## Rattus norvegicus Sema3e – Sema domain, immunoglobulin domain (Ig), short basic domain, secreted, (Semaphorin) 3E (Predicted)

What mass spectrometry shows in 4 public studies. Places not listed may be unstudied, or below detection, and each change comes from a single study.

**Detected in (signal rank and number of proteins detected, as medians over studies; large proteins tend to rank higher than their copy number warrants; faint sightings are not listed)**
  neurointermediate lobe of pituitary | #1500 of 7400 (2 studies, 1400 to 1700)

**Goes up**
  3 days of differentiation vs undifferentiated myoblasts, in membrane-enriched fraction of rat L6 myoblast cell line differentiated into myotubes: 1.3-fold (n=3)
  7-day myotubes vs undifferentiated myoblasts, in membrane-enriched fraction of rat L6 myoblast cell line differentiated into myotubes: 1.5-fold (n=3)

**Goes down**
  6 h after oleic acid vs before treatment, in lung tissue of rats: 1.5-fold (n=3)